**Uncharacterized protein YOR342C (YOR342C), Saccharomyces cerevisiae**

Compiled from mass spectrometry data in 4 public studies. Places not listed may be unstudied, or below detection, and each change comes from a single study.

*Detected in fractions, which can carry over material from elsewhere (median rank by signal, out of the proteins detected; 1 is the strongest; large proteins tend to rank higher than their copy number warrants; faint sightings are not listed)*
cultured cells, 78,000 g pellet — no. 680 of 2800 (1 study)
cultured cells, 1,000 g pellet — no. 810 of 3900 (1 study)
cultured cells, 24,000 g pellet — no. 860 of 3400 (1 study)
cultured cells, 12,000 g pellet — no. 930 of 3600 (1 study)
cultured cells, 6,000 g pellet — no. 1200 of 4000 (1 study)

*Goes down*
clarified lysate of Saccharomyces cerevisiae BY4742 cells from log-phase culture; desiccated and rehydrated soluble fraction vs total lysate: quantified only in total lysate (n=3)

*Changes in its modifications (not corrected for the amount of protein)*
S277 phosphorylation (Q12182): Saccharomyces cerevisiae cells grown in synthetic dextrose complete medium; rapamycin for 1 h vs untreated, in npr1 deletion cells: 3.5x lower (n=3)
S277 phosphorylation (Q12182): Saccharomyces cerevisiae wild-type cells grown in synthetic dextrose complete medium; nitrogen starvation vs exponential growth, wild type: 2.7x lower (n=6)